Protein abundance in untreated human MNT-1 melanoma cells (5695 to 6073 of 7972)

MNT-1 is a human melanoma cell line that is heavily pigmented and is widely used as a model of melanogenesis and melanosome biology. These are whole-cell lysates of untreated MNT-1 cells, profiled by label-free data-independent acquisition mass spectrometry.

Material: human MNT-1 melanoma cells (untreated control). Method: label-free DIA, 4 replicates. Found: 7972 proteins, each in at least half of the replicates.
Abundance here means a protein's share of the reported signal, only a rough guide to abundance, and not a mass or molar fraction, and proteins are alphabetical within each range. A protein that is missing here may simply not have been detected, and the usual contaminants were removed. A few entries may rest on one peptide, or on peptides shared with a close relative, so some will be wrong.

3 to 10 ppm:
  ABCA13, ATP-binding cassette sub-family A member 13
  ABTB3, Ankyrin repeat- and BTB/POZ domain-containing protein 3
  ACTB, Actin, cytoplasmic 1
  ADAM15, Disintegrin and metalloproteinase domain-containing protein 15
  ADARB1, Double-stranded RNA-specific editase 1
  AGFG2, Arf-GAP domain and FG repeat-containing protein 2
  AGO2, Protein argonaute-2
  AHNAK2, Protein AHNAK2
  ALAS1, 5-aminolevulinate synthase, non-specific, mitochondrial
  AMBRA1, Activating molecule in BECN1-regulated autophagy protein 1
  AMMECR1, Nuclear protein AMMECR1
  AMMECR1L, AMMECR1-like protein
  ANAPC10, Anaphase-promoting complex subunit 10
  ANKRD16, Ankyrin repeat domain-containing protein 16
  ANKRD46, Ankyrin repeat domain-containing protein 46
  AP4B1, AP-4 complex subunit beta-1
  APC, Adenomatous polyposis coli protein
  ARB2A, Cotranscriptional regulator ARB2A
  ARL14EP, ARL14 effector protein
  ARL6IP4, ADP-ribosylation factor-like protein 6-interacting protein 4
  ARRDC1, Arrestin domain-containing protein 1
  ASH1L, Histone-lysine N-methyltransferase ASH1L
  ATAD5, ATPase family AAA domain-containing protein 5
  ATG4A, Cysteine protease ATG4A
  ATXN1L, Ataxin-1-like
  BAIAP2, BAR/IMD domain-containing adapter protein 2
  BARD1, BRCA1-associated RING domain protein 1
  BCKDHB, 2-oxoisovalerate dehydrogenase subunit beta, mitochondrial
  BCL7C, B-cell CLL/lymphoma 7 protein family member C
  BHLHE41, Class E basic helix-loop-helix protein 41
  BLOC1S4, Biogenesis of lysosome-related organelles complex 1 subunit 4
  BORCS8, BLOC-1-related complex subunit 8
  BRD8, Bromodomain-containing protein 8
  BRIP1, Fanconi anemia group J protein
  BRMS1, Breast cancer metastasis-suppressor 1
  C2orf69, Mitochondrial protein C2orf69
  C3orf38, Uncharacterized protein C3orf38
  C4A/C4B, Complement C4-A
  C7orf25, UPF0415 protein C7orf25
  CALCOCO1, Calcium-binding and coiled-coil domain-containing protein 1
  CAPRIN2, Caprin-2
  CASKIN2, Caskin-2
  CC2D2A, Coiled-coil and C2 domain-containing protein 2A
  CCNB2, G2/mitotic-specific cyclin-B2
  CCNT2, Cyclin-T2
  CCNY, Cyclin-Y
  CDIN1, CDAN1-interacting nuclease 1
  CDK16, Cyclin-dependent kinase 16
  CDK5RAP2, CDK5 regulatory subunit-associated protein 2
  CDK8, Cyclin-dependent kinase 8
  CEP350, Centrosome-associated protein 350
  CETN3, Centrin-3
  CFAP36, Cilia- and flagella-associated protein 36
  CGN, Cingulin
  CHD2, Chromodomain-helicase-DNA-binding protein 2
  CHTF8, Chromosome transmission fidelity protein 8 homolog
  CIC, Protein capicua homolog
  CLDN12, Claudin-12
  CNEP1R1, Nuclear envelope phosphatase-regulatory subunit 1
  CNOT6, CCR4-NOT transcription complex subunit 6
  COL4A2, Collagen alpha-2(IV) chain
  COL6A1, Collagen alpha-1(VI) chain
  COPZ2, Coatomer subunit zeta-2
  COQ3, Ubiquinone biosynthesis O-methyltransferase, mitochondrial
  COQ6, Ubiquinone biosynthesis monooxygenase COQ6, mitochondrial
  CORO1A, Coronin-1A
  COX16, Cytochrome c oxidase assembly protein COX16 homolog, mitochondrial
  CREM, cAMP-responsive element modulator
  DAGLB, Diacylglycerol lipase-beta
  DAPK3, Death-associated protein kinase 3
  DCAKD, Dephospho-CoA kinase domain-containing protein
  DDX55, ATP-dependent RNA helicase DDX55
  DENND1A, DENN domain-containing protein 1A
  DFFB, DNA fragmentation factor subunit beta
  DGCR8, Microprocessor complex subunit DGCR8
  DGKZ, Diacylglycerol kinase zeta
  DHX32, Putative pre-mRNA-splicing factor ATP-dependent RNA helicase DHX32
  DIP2A, Disco-interacting protein 2 homolog A
  DNLZ, DNL-type zinc finger protein
  DNTTIP1, Deoxynucleotidyltransferase terminal-interacting protein 1
  DPH6, Diphthine--ammonia ligase
  DPP8, Dipeptidyl peptidase 8
  DST, Dystonin
  DTL, Denticleless protein homolog
  DTX3L, E3 ubiquitin-protein ligase DTX3L
  DUSP11, RNA/RNP complex-1-interacting phosphatase
  E2F4, Transcription factor E2F4
  EAPP, E2F-associated phosphoprotein
  ECE1, Endothelin-converting enzyme 1
  EDNRB, Endothelin receptor type B
  EEF1AKMT2, EEF1A lysine methyltransferase 2
  EHBP1, EH domain-binding protein 1
  EIF4E2, Eukaryotic translation initiation factor 4E type 2
  ELF1, ETS-related transcription factor Elf-1
  ELOVL1, Very long chain fatty acid elongase 1
  EML1, Echinoderm microtubule-associated protein-like 1
  ERC2, ERC protein 2
  ERCC6, DNA excision repair protein ERCC-6
  EVA1A, Protein eva-1 homolog A
  EZH1, Histone-lysine N-methyltransferase EZH1
  FADS1, Acyl-CoA (8-3)-desaturase
  FAM177A1, Protein FAM177A1
  FAM234B, Protein FAM234B
  FANCG, Fanconi anemia group G protein
  FBXO45, F-box/SPRY domain-containing protein 1
  FEM1B, Protein fem-1 homolog B
  FGF13, Fibroblast growth factor 13
  FHIP1B, FHF complex subunit HOOK-interacting protein 1B
  FKBP5, Peptidyl-prolyl cis-trans isomerase FKBP5
  FOCAD, Focadhesin
  FPGS, Folylpolyglutamate synthase, mitochondrial
  FXYD3, FXYD domain-containing ion transport regulator 3
  GAB2, GRB2-associated-binding protein 2
  GALNS, N-acetylgalactosamine-6-sulfatase
  GAS2L3, GAS2-like protein 3
  GDAP1L1, Ganglioside-induced differentiation-associated protein 1-like 1
  GDPD5, Glycerophosphodiester phosphodiesterase domain-containing protein 5
  GGA3, ADP-ribosylation factor-binding protein GGA3
  GGACT, Gamma-glutamylaminecyclotransferase
  GMEB2, Glucocorticoid modulatory element-binding protein 2
  GON4L, GON-4-like protein
  GOSR2, Golgi SNAP receptor complex member 2
  GPAM, Glycerol-3-phosphate acyltransferase 1, mitochondrial
  GPC4, Glypican-4
  GPR108, Protein GPR108
  GPR137B, Integral membrane protein GPR137B
  GREB1, Protein GREB1
  HAUS2, HAUS augmin-like complex subunit 2
  HECTD4, Probable E3 ubiquitin-protein ligase HECTD4
  HIRA, Protein HIRA
  HSCB, Iron-sulfur cluster co-chaperone protein HscB
  IBTK, Inhibitor of Bruton tyrosine kinase
  IFI35, Interferon-induced 35 kDa protein
  IFNGR1, Interferon gamma receptor 1
  IFT56, Intraflagellar transport protein 56
  IFT74, Intraflagellar transport protein 74 homolog
  IL1RAP, Interleukin-1 receptor accessory protein
  ING4, Inhibitor of growth protein 4
  IRF2BP2, Interferon regulatory factor 2-binding protein 2
  ITGA2, Integrin alpha-2
  JAK1, Tyrosine-protein kinase JAK1
  JAM3, Junctional adhesion molecule C
  KALRN, Kalirin
  KAT8, Histone acetyltransferase KAT8
  KBTBD2, Kelch repeat and BTB domain-containing protein 2
  KDM3A, Lysine-specific demethylase 3A
  KDM4B, Lysine-specific demethylase 4B
  KEAP1, Kelch-like ECH-associated protein 1
  KIF14, Kinesin-like protein KIF14
  KLHL18, Kelch-like protein 18
  L1CAM, Neural cell adhesion molecule L1
  LDAF1, Lipid droplet assembly factor 1
  LDHC, L-lactate dehydrogenase C chain
  LDHD, Probable D-lactate dehydrogenase, mitochondrial
  LDLR, Low-density lipoprotein receptor
  LENG1, Leukocyte receptor cluster member 1
  LENG8, Leukocyte receptor cluster member 8
  LETM2, LETM1 domain-containing protein LETM2, mitochondrial
  LHFPL2, LHFPL tetraspan subfamily member 2 protein
  LHPP, Phospholysine phosphohistidine inorganic pyrophosphate phosphatase
  LIG4, DNA ligase 4
  LIN9, Protein lin-9 homolog
  LRP4, Low-density lipoprotein receptor-related protein 4
  LYSMD3, LysM and putative peptidoglycan-binding domain-containing protein 3
  LYST, Lysosomal-trafficking regulator
  MAFG, Transcription factor MafG
  MAN1A2, Mannosyl-oligosaccharide 1,2-alpha-mannosidase IB
  MANBA, Beta-mannosidase
  MAP2K5, Dual specificity mitogen-activated protein kinase kinase 5
  MAP4K2, Mitogen-activated protein kinase kinase kinase kinase 2
  MAP4K3, Mitogen-activated protein kinase kinase kinase kinase 3
  MAPKAPK2, MAP kinase-activated protein kinase 2
  MARCHF6, E3 ubiquitin-protein ligase MARCHF6
  MARF1, Meiosis regulator and mRNA stability factor 1
  MARK3, MAP/microtubule affinity-regulating kinase 3
  MBTPS2, Membrane-bound transcription factor site-2 protease
  MCM3AP, Germinal-center associated nuclear protein
  MED11, Mediator of RNA polymerase II transcription subunit 11
  MED22, Mediator of RNA polymerase II transcription subunit 22
  MED28, Mediator of RNA polymerase II transcription subunit 28
  MELTF, Melanotransferrin
  MFSD12, Major facilitator superfamily domain-containing protein 12
  MFSD5, Molybdate-anion transporter
  MIER1, Mesoderm induction early response protein 1
  MIS18A, Protein Mis18-alpha
  MMS22L, Protein MMS22-like
  MOB3A, MOB kinase activator 3A
  MRPL10, Large ribosomal subunit protein uL10m
  MRPL33, Large ribosomal subunit protein bL33m
  MRPS18C, Small ribosomal subunit protein bS18m
  MTIF3, Translation initiation factor IF-3, mitochondrial
  MTMR3, Phosphatidylinositol-3,5-bisphosphate 3-phosphatase MTMR3
  MTMR9, Myotubularin-related protein 9
  MUTYH, Adenine DNA glycosylase
  MYO19, Unconventional myosin-XIX
  MYSM1, Deubiquitinase MYSM1
  NAGLU, Alpha-N-acetylglucosaminidase
  NAT1, Arylamine N-acetyltransferase 1
  NAT8L, N-acetylaspartate synthetase
  NCOA4, Nuclear receptor coactivator 4
  NCOR1, Nuclear receptor corepressor 1
  NEDD9, Enhancer of filamentation 1
  NEPRO, Nucleolus and neural progenitor protein
  NFIC, Nuclear factor 1 C-type
  NHLRC3, NHL repeat-containing protein 3
  NHSL3, NHS-like protein 3
  NIPA1, Magnesium transporter NIPA1
  NKTR, NK-tumor recognition protein
  NLRX1, NLR family member X1
  NRP2, Neuropilin-2
  NSMCE2, E3 SUMO-protein ligase NSE2
  NSRP1, Nuclear speckle splicing regulatory protein 1
  NTHL1, Endonuclease III-like protein 1
  NUDT13, NAD(P)H pyrophosphatase NUDT13, mitochondrial
  NUMBL, Numb-like protein
  NVL, Nuclear valosin-containing protein-like
  OMA1, Metalloendopeptidase OMA1, mitochondrial
  OXR1, Oxidation resistance protein 1
  PALD1, Paladin
  PALS1, Protein PALS1
  PARD3, Partitioning defective 3 homolog
  PAWR, PRKC apoptosis WT1 regulator protein
  PCCB, Propionyl-CoA carboxylase beta chain, mitochondrial
  PCYOX1L, Prenylcysteine oxidase 1-like
  PGPEP1, Pyroglutamyl-peptidase 1
  PHAF1, Phagosome assembly factor 1
  PHLDB2, Pleckstrin homology-like domain family B member 2
  PKIG, cAMP-dependent protein kinase inhibitor gamma
  PLCD1, 1-phosphatidylinositol 4,5-bisphosphate phosphodiesterase delta-1
  PLEKHF1, Pleckstrin homology domain-containing family F member 1
  PLPP3, Phospholipid phosphatase 3
  PLTP, Phospholipid transfer protein
  PMS2, Mismatch repair endonuclease PMS2
  POGK, Pogo transposable element with KRAB domain
  POGLUT3, Protein O-glucosyltransferase 3
  POLE4, DNA polymerase epsilon subunit 4
  POLR3G, DNA-directed RNA polymerase III subunit RPC7
  POM121, Nuclear envelope pore membrane protein POM 121
  POP5, Ribonuclease P/MRP protein subunit POP5
  PPDPF, Pancreatic progenitor cell differentiation and proliferation factor
  PPIAL4C/PPIAL4G, Peptidyl-prolyl cis-trans isomerase A-like 4C
  PPM1L, Protein phosphatase 1L
  PPP2R5B, Serine/threonine-protein phosphatase 2A 56 kDa regulatory subunit beta isoform
  PPP3CC, Serine/threonine-protein phosphatase 2B catalytic subunit gamma isoform
  PRELID3B, PRELI domain containing protein 3B
  PRKAB1, 5'-AMP-activated protein kinase subunit beta-1
  PRKAR1B, cAMP-dependent protein kinase type I-beta regulatory subunit
  PRKCA, Protein kinase C alpha type
  PRKCB, Protein kinase C beta type
  PRKG2, cGMP-dependent protein kinase 2
  PRKRIP1, PRKR-interacting protein 1
  PRMT6, Protein arginine N-methyltransferase 6
  PRMT9, Protein arginine N-methyltransferase 9
  PROCR, Endothelial protein C receptor
  PRXL2C, Peroxiredoxin-like 2C
  PTPRA, Receptor-type tyrosine-protein phosphatase alpha
  PTPRM, Receptor-type tyrosine-protein phosphatase mu
  PTPRN2, Receptor-type tyrosine-protein phosphatase N2
  PXMP2, Peroxisomal membrane protein 2
  RAD1, Cell cycle checkpoint protein RAD1
  RAD51, DNA repair protein RAD51 homolog 1
  RADX, RPA-related protein RADX
  RASEF, Ras and EF-hand domain-containing protein
  RBFOX2, RNA binding protein fox-1 homolog 2
  RBL1, Retinoblastoma-like protein 1
  RCCD1, RCC1 domain-containing protein 1
  RCE1, CAAX prenyl protease 2
  REPIN1, DNA-binding protein REPIN1
  REXO4, RNA exonuclease 4
  RGP1, RAB6A-GEF complex partner protein 2
  RGS19, Regulator of G-protein signaling 19
  RIPK4, Receptor-interacting serine/threonine-protein kinase 4
  RNF130, E3 ubiquitin-protein ligase RNF130
  RNF169, E3 ubiquitin-protein ligase RNF169
  RRP36, Ribosomal RNA processing protein 36 homolog
  RSBN1L, Lysine-specific demethylase RSBN1L
  RTTN, Rotatin
  SCAF1, Splicing factor, arginine/serine-rich 19
  SDE2, Splicing regulator SDE2
  SDHAF2, Succinate dehydrogenase assembly factor 2, mitochondrial
  SECISBP2L, Selenocysteine insertion sequence-binding protein 2-like
  SENP1, Sentrin-specific protease 1
  SEPHS2, Selenide, water dikinase 2
  SFSWAP, Splicing factor, suppressor of white-apricot homolog
  SGF29, SAGA-associated factor 29
  SHPRH, E3 ubiquitin-protein ligase SHPRH
  SIMC1, SUMO-interacting motif-containing protein 1
  SLC18B1, MFS-type transporter SLC18B1
  SLC20A2, Sodium-dependent phosphate transporter 2
  SLC25A33, Solute carrier family 25 member 33
  SLC2A6, Solute carrier family 2, facilitated glucose transporter member 6
  SLC35A3, UDP-N-acetylglucosamine transporter
  SLC38A1, Sodium-coupled neutral amino acid symporter 1
  SMC5, Structural maintenance of chromosomes protein 5
  SMG6, Telomerase-binding protein EST1A
  SMG7, Nonsense-mediated mRNA decay factor SMG7
  SMPD2, Sphingomyelin phosphodiesterase 2
  SMYD4, Protein-lysine N-methyltransferase SMYD4
  SOX5, Transcription factor SOX-5
  SP3, Transcription factor Sp3
  SPAG1, Sperm-associated antigen 1
  SPEN, Msx2-interacting protein
  SPP1, Osteopontin
  SPRED2, Sprouty-related, EVH1 domain-containing protein 2
  SPRY4, Protein sprouty homolog 4
  SPRYD3, SPRY domain-containing protein 3
  SRCAP, Helicase SRCAP
  SRCIN1, SRC kinase signaling inhibitor 1
  SSX2IP, Afadin- and alpha-actinin-binding protein
  STARD5, StAR-related lipid transfer protein 5
  STK3, Serine/threonine-protein kinase 3
  STOML1, Stomatin-like protein 1
  SURF2, Surfeit locus protein 2
  SUV39H2, Histone-lysine N-methyltransferase SUV39H2
  TADA3, Transcriptional adapter 3
  TAF2, Transcription initiation factor TFIID subunit 2
  TAF7, Transcription initiation factor TFIID subunit 7
  TASOR2, Protein TASOR 2
  TBC1D22B, TBC1 domain family member 22B
  TBCEL, Tubulin-specific chaperone cofactor E-like protein
  TBP, TATA-box-binding protein
  TCF20, Transcription factor 20
  TDRP, Testis development-related protein
  TECPR1, Tectonin beta-propeller repeat-containing protein 1
  TENT4B, Terminal nucleotidyltransferase 4B
  TFPT, TCF3 fusion partner
  TGFBR1, TGF-beta receptor type-1
  THAP12, 52 kDa repressor of the inhibitor of the protein kinase
  THNSL1, Threonine synthase-like 1
  TIPIN, TIMELESS-interacting protein
  TMEM131, Transmembrane protein 131
  TMEM186, Transmembrane protein 186
  TMEM231, Transmembrane protein 231
  TMEM259, Membralin
  TMEM63A, Mechanosensitive cation channel TMEM63A
  TMEM63B, Mechanosensitive cation channel TMEM63B
  TMEM69, Transmembrane protein 69
  TMEM98, Transmembrane protein 98
  TNRC6B, Trinucleotide repeat-containing gene 6B protein
  TOMM7, Mitochondrial import receptor subunit TOM7 homolog
  TONSL, Tonsoku-like protein
  TP53I11, Tumor protein p53-inducible protein 11
  TRAPPC10, Trafficking protein particle complex subunit 10
  TRAPPC9, Trafficking protein particle complex subunit 9
  TSPAN9, Tetraspanin-9
  TTC13, Tetratricopeptide repeat protein 13
  TTC21B, Tetratricopeptide repeat protein 21B
  TTC39C, Tetratricopeptide repeat protein 39C
  TTC5, Tetratricopeptide repeat protein 5
  TUBB8, Tubulin beta-8 chain
  TUBG2, Tubulin gamma-2 chain
  TUT7, Terminal uridylyltransferase 7
  TXNL4B, Thioredoxin-like protein 4B
  TYK2, Non-receptor tyrosine-protein kinase TYK2
  UBAC2, Ubiquitin-associated domain-containing protein 2
  UBAP1L, Ubiquitin-associated protein 1-like
  UBE2G1, Ubiquitin-conjugating enzyme E2 G1
  UBN2, Ubinuclein-2
  UNC13B, Protein unc-13 homolog B
  UQCC4, Ubiquinol-cytochrome c reductase complex assembly factor 4
  URGCP, Up-regulator of cell proliferation
  USF2, Upstream stimulatory factor 2
  VAMP4, Vesicle-associated membrane protein 4
  VPS13B, Intermembrane lipid transfer protein VPS13B
  VWA8, von Willebrand factor A domain-containing protein 8
  WAC, WW domain-containing adapter protein with coiled-coil
  WDR59, GATOR2 complex protein WDR59
  WDR62, WD repeat-containing protein 62
  WDSUB1, WD repeat, SAM and U-box domain-containing protein 1
  WIPF1, WAS/WASL-interacting protein family member 1
  WIPF3, WAS/WASL-interacting protein family member 3
  XRCC3, DNA repair protein XRCC3
  ZCCHC9, Zinc finger CCHC domain-containing protein 9
  ZFC3H1, Zinc finger C3H1 domain-containing protein
  ZFHX2, Zinc finger homeobox protein 2
  ZFYVE9, Zinc finger FYVE domain-containing protein 9
  ZNF106, Zinc finger protein 106
  ZNF608, Zinc finger protein 608
  ZSCAN18, Zinc finger and SCAN domain-containing protein 18